Title: PRXL2A Peroxiredoxin-like 2A, Homo sapiens (entries 1 to 289 of 868)

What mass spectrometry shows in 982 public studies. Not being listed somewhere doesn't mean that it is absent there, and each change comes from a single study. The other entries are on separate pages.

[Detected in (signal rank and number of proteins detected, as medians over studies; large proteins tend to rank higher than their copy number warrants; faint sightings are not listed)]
COR-L24 cells; #62 of 8500 (1 study)
endothelial colony forming cells; #150 of 8300 (1 study)
hepatic progenitor cells; #140 of 3400 (1 study)
hepatocyte-like cells; #140 of 3300 (1 study)
iPSC-derived endothelial cells; #220 of 6700 (1 study)
adipocytes; #170 of 3700 (2 studies, 37 to 310)
jejunal enterocytes; #250 of 6200 (1 study)
kidney endothelial cells; #320 of 8500 (1 study)
subcutaneous adipose tissue; #200 of 3100 (4 studies, 74 to 420)
blood outgrowth endothelial cells; #330 of 8300 (1 study)
intestinal organoid monolayers (Homo sapiens with microbial community); #290 of 6300 (1 study)
cultured adipocytes; #290 of 6000 (1 study)
lung endothelial cells; #350 of 8500 (1 study)
skin organoid epidermis; #320 of 7100 (1 study)
brain endothelial cells; #370 of 8500 (1 study)
liver endothelial cells; #380 of 8400 (1 study)
RMG-1 cells; #210 of 2500 (1 study)
placenta barrier model; #350 of 7000 (1 study)
C3A cells; #260 of 3400 (1 study)
bile duct; #300 of 4600 (1 study)
brain microvascular endothelial cells; #320 of 5300 (3 studies, 300 to 430)
differentiated neural progenitor cells; #350 of 5900 (1 study)
thoracic aorta; #390 of 6800 (1 study)
cardiac endothelial cells; #440 of 8400 (1 study)
aortic endothelial cells; #380 of 6100 (2 studies, 370 to 390)
retinal pigment epithelium; #410 of 7100 (1 study)
HUVEC; #380 of 6000 (7 studies, 76 to 1400)
brain organoids (Homo sapiens with Oropouche virus); #400 of 5200 (1 study)
RT-112 cells; #300 of 2600 (1 study)
umbilical vein endothelial cells; #450 of 5400 (5 studies, 180 to 480)
iPSC-derived cardioids; #420 of 4600 (1 study)
NCI-H660 cells; #610 of 9500 (1 study)
temporal cortex; #450 of 4800 (2 studies, 440 to 470)
Huh-7 Lunet cells; #360 of 2700 (1 study)
MNT-1 cells; #520 of 5800 (2 studies, 290 to 750)
hepatocyte spheroids; #390 of 3200 (3 studies, 310 to 610)
OV231 cells; #610 of 7200 (1 study)
iPSC-derived neural cells; #680 of 8300 (1 study)
neural progenitor cells; #660 of 7300 (3 studies, 490 to 1100)
K029A cells; #630 of 6600 (1 study)
neurons; #590 of 5800 (1 study)
D283 Med cells; #780 of 9600 (1 study)
RD cells (Homo sapiens with Enterovirus A71); #410 of 2600 (1 study)
double-positive cells; #610 of 5800 (1 study)
jejunal mucosa; #650 of 6400 (1 study)
epidermis of skin equivalent; #500 of 3700 (1 study)
craniopharyngioma; #490 of 3600 (1 study)
pancreatic duct-like organoids; #540 of 4200 (1 study)
iPSC-derived dopaminergic neurons; #780 of 8800 (1 study)
iPSC-derived midbrain dopaminergic neurons; #680 of 6800 (2 studies, 540 to 830)
temporal artery; #540 of 4200 (1 study)
iPSC-derived retinal pigment epithelium; #740 of 7600 (1 study)
N/TERT-1 keratinocytes; #710 of 6900 (1 study)
EA.hy926 cells; #760 of 7900 (2 studies, 450 to 1100)
neural stem cells; #800 of 8400 (2 studies, 610 to 980)
dentate gyrus; #620 of 4900 (1 study)
RH36 cells; #580 of 4300 (1 study)
PeTa cells; #540 of 3700 (1 study)
MEG-01 cells; #760 of 7300 (2 studies, 680 to 840)
telencephalic organoids; #700 of 5900 (1 study)
induced neurons; #720 of 5900 (5 studies, 75 to 1200)
colorectal cancer organoids; #760 of 6200 (3 studies, 750 to 860)
iPSC-derived midbrain progenitor cells; #790 of 6700 (1 study)
primary hepatocytes; #680 of 4900 (3 studies, 670 to 700)
prefrontal cortex; #690 of 5000 (2 studies, 600 to 780)
brown adipocytes; #540 of 3100 (1 study)
left ventricle myocardium; #510 of 2700 (3 studies, 500 to 1600)
iPSC-derived neuronal cells; #860 of 7600 (1 study)
occipital cortex; #610 of 3800 (1 study)
cholangiocytes; #870 of 7500 (1 study)
HPAC cells; #800 of 6100 (1 study)
SK-BR-3 cells; #760 of 5600 (3 studies, 530 to 3400)
proximal tubular epithelial cells; #820 of 6400 (1 study)
synovial membrane; #860 of 7000 (1 study)
urothelial cells; #900 of 7500 (1 study)
urothelial cells (Homo sapiens with BK polyomavirus); #900 of 7500 (1 study)
liver; #710 of 4700 (21 studies, middle half 460 to 1100)
head and neck squamous cell carcinoma tumor; #1000 of 9200 (1 study)
2-cell embryo; #820 of 6100 (1 study)
stratum corneum; #640 of 3500 (1 study)
esophageal epithelium; #550 of 2500 (1 study)
RD cells; #970 of 7700 (2 studies, 650 to 1300)
right ventricle myocardium; #570 of 2600 (1 study)
visceral adipose tissue; #530 of 2300 (3 studies, 180 to 630)
MFM223 and MDA-MB-231 cells; #920 of 6900 (1 study)
induced hepatocytes; #850 of 5900 (1 study)
oocytes; #490 of 1900 (1 study)
hepatocytes; #660 of 3500 (7 studies, 360 to 840)
cerebral organoids; #800 of 5100 (8 studies, middle half 580 to 1000)
soleus muscle; #670 of 3600 (1 study)
low-grade serous ovarian cancer cells; #660 of 3400 (1 study)
lung microvascular endothelial cells; #770 of 4600 (1 study)
lentoid bodies; #1100 of 8700 (1 study)
dermal lymphatic endothelial cells; #780 of 4600 (1 study)
PEO1 cells; #920 of 6300 (1 study)
organotypic epidermis; #950 of 6700 (1 study)
MDA-MB-415 cells; #740 of 4000 (1 study)
germinal vesicle oocytes; #910 of 6000 (1 study)
Calu-3 cells; #1000 of 7400 (2 studies, 810 to 1300)
Huh7 cells (Homo sapiens with SARS coronavirus); #960 of 6500 (1 study)
cytotrophoblast progenitor cells; #650 of 2900 (1 study)
skin; #700 of 3400 (11 studies, middle half 530 to 960)
parietal cortex; #730 of 3700 (1 study)
jejunal enteroids; #990 of 6700 (1 study)
VM-Cub-1 cells; #590 of 2400 (1 study)
astrocytes (Homo sapiens with Human immunodeficiency virus 1 with Severe acute respiratory syndrome coronavirus 2); #910 of 5600 (1 study)
microglia; #1000 of 7200 (1 study)
stem cell-derived cardiomyocyte aggregates; #770 of 4000 (1 study)
HepG2 cells; #970 of 6200 (19 studies, middle half 800 to 1200)
substantia nigra; #860 of 4800 (3 studies, 370 to 1500)
neuroblastoma cells; #770 of 3800 (1 study)
HCC1937 cells; #800 of 4100 (1 study)
iPSC-derived cortical neurons; #940 of 5500 (2 studies, 520 to 1400)
brainstem; #800 of 4000 (1 study)
coronary artery endothelial cells; #790 of 3900 (4 studies, 280 to 2700)
left ventricle; #900 of 5000 (5 studies, 800 to 1400)
cortical organoids; #890 of 4800 (5 studies, 710 to 1200)
WaGa cells (Homo sapiens with Merkel cell polyomavirus); #830 of 4200 (1 study)
liver sinusoidal endothelial cells; #1100 of 6800 (1 study)
interventricular septum; #960 of 5400 (1 study)
iPSC-derived neurons; #1100 of 6800 (6 studies, 470 to 2000)
brain; #920 of 4900 (4 studies, 340 to 1300)
iPSC-derived cardiac cells; #1100 of 6800 (1 study)
internal thoracic artery endothelial cells; #720 of 3000 (1 study)
Mast97 cells; #1200 of 8700 (1 study)
cortical plate; #670 of 2600 (1 study)
patient-derived tumoroids; #1100 of 6600 (1 study)
MAST109 cells; #1200 of 8700 (1 study)
ventricular zone; #680 of 2600 (1 study)
medulloblastoma; #1200 of 7700 (2 studies, 940 to 1400)
astrocytes (Homo sapiens with Severe acute respiratory syndrome coronavirus 2); #1000 of 5600 (1 study)
SF188 cells; #710 of 2800 (1 study)
embryoid bodies; #1200 of 7200 (1 study)
frontal lobe; #740 of 3000 (1 study)
iPSC-derived podocytes; #790 of 3400 (1 study)
lymph node perfusate; #520 of 1500 (1 study)
sensorimotor cortex; #780 of 3200 (1 study)
SET-2 cells; #1100 of 5900 (1 study)
breast; #710 of 2600 (5 studies, 210 to 1200)
neuroepithelial stem cells; #790 of 3200 (1 study)
SCC-25 cells; #800 of 3300 (1 study)
HepAD38 cells; #930 of 4400 (1 study)
hESC-derived organoids; #1200 of 7200 (1 study)
SK-N-BE(2) cells; #1200 of 6600 (2 studies, 980 to 1300)
epidermis; #550 of 1400 (4 studies, 160 to 660)
KYSE-270 cells; #1300 of 8300 (1 study)
astrocytes; #1100 of 5600 (1 study)
midbrain organoids; #960 of 4400 (2 studies, 480 to 1400)
retina; #940 of 4100 (2 studies, 770 to 1100)
iPSC-derived cardiomyocytes; #1100 of 6000 (7 studies, 460 to 2400)
hTERT RPE-1 cells; #1200 of 7100 (3 studies, 1200 to 1900)
testis; #920 of 3900 (2 studies, 920 to 930)
MKL-1 cells (Homo sapiens with Merkel cell polyomavirus); #940 of 3900 (1 study)
LM2 cells; #1300 of 7400 (1 study)
ARPE-19 cells; #1200 of 6600 (2 studies, 1100 to 1400)
BT-474 cells; #1300 of 7700 (2 studies, 1300 to 1400)
PSN1 cells; #1400 of 8900 (1 study)
heart left ventricle; #840 of 3100 (5 studies, 660 to 1300)
teratoma; #890 of 3400 (1 study)
NB1 cells; #1400 of 8300 (2 studies, 1100 to 1700)
Huh7 cells (Homo sapiens with MERS coronavirus); #1300 of 6900 (1 study)
HaCaT cells; #880 of 3200 (8 studies, middle half 480 to 1500)
Calu-3 cells (Homo sapiens with Severe acute respiratory syndrome coronavirus 2); #1300 of 7400 (4 studies, 1100 to 1400)
MCF10A cells; #1200 of 5600 (9 studies, middle half 1000 to 1600)
glioma stem cells; #1300 of 7000 (3 studies, 960 to 1400)
endothelial cells; #800 of 2700 (2 studies, 470 to 1100)
liver spheroids; #950 of 3700 (2 studies, 620 to 1300)
frontal cortex; #950 of 3700 (5 studies, 590 to 1300)
skin tumor; #1300 of 6500 (1 study)
skeletal muscle; #860 of 3000 (9 studies, middle half 590 to 1200)
iPSC-derived astrocytes; #1300 of 6800 (4 studies, 550 to 2700)
premotor cortex; #960 of 3700 (1 study)
intestinal epithelial cell monolayers; #1200 of 5500 (1 study)
melanoma; #1400 of 7300 (3 studies, 1300 to 4300)
Ishikawa cells; #1200 of 5400 (2 studies, 1100 to 1200)
Huh7 cells; #1300 of 7100 (10 studies, middle half 1100 to 1500)
OVCAR-3 cells; #1400 of 7300 (3 studies)
cerebellum; #980 of 3700 (4 studies, 540 to 2100)
medulloblastoma tumor; #1500 of 8300 (1 study)
amygdala; #670 of 1700 (1 study)
esophagus; #850 of 2800 (6 studies, 200 to 2400)
kidney tubulointerstitium; #1300 of 6800 (1 study)
LS174T cells; #1300 of 6000 (1 study)
myocardium; #860 of 2800 (1 study)
urothelial tumoroids; #1000 of 3800 (1 study)
SK-N-BE(2) cells (Homo sapiens with Human alphaherpesvirus 3); #1200 of 5600 (1 study)
middle temporal gyrus; #940 of 3200 (1 study)
high-grade glioma; #970 of 3500 (2 studies, 820 to 1100)
differentiated neurons; #940 of 3200 (1 study)
LGG275 astrocytoma cells; #1200 of 5300 (1 study)
adrenal gland; #1300 of 6300 (3 studies, 620 to 2600)
dorsolateral prefrontal cortex; #880 of 2800 (1 study)
sperm; #1100 of 4500 (6 studies, 500 to 2000)
IMR-32 cells; #940 of 3200 (1 study)
urothelial tumor cells; #1000 of 3700 (1 study)
ovarian tumor; #1400 of 7300 (3 studies, 1300 to 2200)
occipital artery; #1100 of 4200 (1 study)
patient-derived glioblastoma cells; #1100 of 4100 (1 study)
SK-HEP-1 cells; #1000 of 3600 (1 study)
iPSC-derived skeletal muscle cells; #580 of 1200 (1 study)
GP2d cells; #1300 of 6200 (1 study)
meningioma; #800 of 2100 (1 study)
T-ALL cells; #1500 of 7500 (1 study)
KCNR cells; #1600 of 8700 (1 study)
MCF-7 cells; #1200 of 4600 (29 studies, middle half 840 to 1700)
cerebellar cortex; #670 of 1500 (1 study)
olfactory bulb; #970 of 3000 (2 studies, 890 to 1100)
stem cell-derived islets; #1200 of 4700 (1 study)
Ewing sarcoma xenograft tumors (Homo sapiens with Mus musculus); #1300 of 5600 (1 study)
U-87 MG cells; #1300 of 5200 (4 studies, 960 to 2300)
dermal microvascular endothelial cells; #1500 of 6700 (2 studies, 490 to 2400)
H441 cells; #1600 of 7600 (3 studies, 1400 to 1800)
stem cell-derived cerebral organoids; #1300 of 5600 (1 study)
kidney organoids; #1100 of 3800 (2 studies, 690 to 1600)
EGI-1 cells; #1400 of 5800 (1 study)
nasal epithelium ALI culture (Homo sapiens with Severe acute respiratory syndrome coronavirus 2); #1200 of 4300 (1 study)
Caco-2 cells; #1300 of 4900 (6 studies, 1000 to 3100)
decidua; #800 of 1900 (1 study)
adrenal medulla; #900 of 2400 (1 study)
LUHMES cells; #1300 of 4700 (2 studies, 1200 to 1300)
white matter; #690 of 1400 (5 studies, 480 to 930)
epidermal keratinocytes; #1100 of 3400 (2 studies, 920 to 1300)
ovarian carcinoma; #1200 of 4400 (1 study)
cardiac microtissue; #1100 of 3300 (1 study)
pancreatic β-like cell spheroids; #910 of 2400 (1 study)
right atrium; #1400 of 5200 (2 studies, 1200 to 1500)
cerebral cortex; #1400 of 5500 (5 studies, 1000 to 1800)
A549 cells (Homo sapiens with Influenza A virus); #1700 of 8600 (3 studies, 1200 to 1800)
Purkinje cells; #1100 of 3400 (1 study)
skin dermal-epidermal junction; #580 of 920 (1 study)
exocrine pancreas; #1500 of 5800 (2 studies, 1400 to 1500)
kidney cortex; #1300 of 4600 (2 studies, 1200 to 1400)
trigeminal ganglion; #920 of 2300 (1 study)
T47D cells; #1200 of 3800 (7 studies, 600 to 2100)
olfactory neuroepithelial cells; #1000 of 2900 (1 study)
prostate tumor orthograft (Homo sapiens with Mus musculus); #1100 of 3000 (1 study)
kidney; #1100 of 3200 (7 studies, 640 to 2300)
CuFi-5 cells; #1200 of 3700 (1 study)
BEAS-2B cells; #970 of 2500 (1 study)
nasal epithelium ALI culture; #1300 of 4300 (1 study)
left atrium; #1400 of 5300 (1 study)
mammary xenograft tumor (Homo sapiens with Mus musculus); #1800 of 8100 (1 study)
Caco-2 cells (Homo sapiens with Severe acute respiratory syndrome coronavirus 2); #1400 of 5100 (4 studies, 1300 to 2100)
bronchial epithelial cells; #1200 of 3700 (3 studies, 560 to 3500)
IMR-90 cells; #1700 of 7500 (1 study)
liver metastasis; #1700 of 7000 (1 study)
enteroids; #1600 of 6300 (1 study)
HT-29 cells; #1900 of 9100 (3 studies, 1700 to 2800)
pancreatic islets; #1500 of 5800 (2 studies, 1200 to 1800)
urinary bladder; #1100 of 3100 (2 studies)
A673 cells; #1600 of 5900 (2 studies, 1200 to 1900)
limbal epithelial stem cells; #1300 of 4100 (1 study)
colon goblet cells; #1700 of 6800 (1 study)
prostate cancer cells; #1900 of 8400 (2 studies, 960 to 2700)
right atrial appendage; #1300 of 3900 (1 study)
anterior lens capsule; #1500 of 5500 (1 study)
heart; #1200 of 3500 (4 studies, 1100 to 1300)
pluripotent stem cells; #1500 of 5600 (1 study)
SH-SY5Y cells; #1700 of 7100 (15 studies, middle half 1200 to 2100)
BxPC-3 cells; #1200 of 3400 (2 studies)
mammary gland; #630 of 950 (1 study)
pancreatic cancer cells; #1300 of 4000 (1 study)
VCaP cells; #1600 of 6300 (2 studies, 1500 to 1700)
OV81.2 cells; #1800 of 7200 (1 study)
iPSC-derived cardiomyocyte differentiation culture; #1400 of 4400 (1 study)
hippocampal graft (Homo sapiens with Mus musculus); #1800 of 7600 (1 study)
oral squamous cell carcinoma; #1400 of 4600 (1 study)
NT2 cells; #1600 of 6100 (2 studies, 1500 to 1800)
SCaBER cells; #1500 of 5400 (1 study)
gingival crevicular fluid (Homo sapiens with microbial community); #1000 of 2500 (1 study)
CaOV3 cells; #1500 of 5000 (1 study)
iPSC-derived neural stem cells (Homo sapiens with Dengue virus); #820 of 1500 (1 study)
hippocampus; #1400 of 4100 (4 studies, 650 to 2600)
SGBS preadipocytes; #1100 of 2600 (1 study)
UPMD2 cells; #1200 of 3200 (1 study)
placental villi (Homo sapiens with Zika virus); #1200 of 3200 (1 study)
paraganglioma; #1300 of 3500 (1 study)
pluripotent stem cell-derived neurons; #1400 of 4100 (1 study)
amniotic fluid cells; #1100 of 2700 (1 study)
glioblastoma cells; #1300 of 3600 (3 studies, 590 to 1500)
cardiac organoids; #1600 of 5200 (2 studies, 780 to 2400)
aortic valve; #1300 of 3800 (1 study)
MEL202 R625G-DEG cells; #1900 of 7900 (1 study)
Huh7 cells (Homo sapiens with Severe acute respiratory syndrome coronavirus 2); #1700 of 5900 (2 studies, 1500 to 1900)
alveolar type 2 epithelial cells; #1100 of 2600 (1 study)
iPSC-derived neural stem cells (Homo sapiens with Zika virus); #850 of 1500 (1 study)
placental villi; #1300 of 3200 (1 study)
liver microtissues; #800 of 1300 (1 study)
breast tumor; #1400 of 4100 (7 studies, 1000 to 3300)